MGAL_10B063438 – Leucyl aminopeptidase, Mytilus galloprovincialis

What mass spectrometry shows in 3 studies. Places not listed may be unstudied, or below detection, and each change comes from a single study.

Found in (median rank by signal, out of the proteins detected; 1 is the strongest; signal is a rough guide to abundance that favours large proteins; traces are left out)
gill: no. 68 of 3600 (1 study)
hemocytes: no. 190 of 1100 (1 study)
oocytes: no. 530 of 2700 (1 study)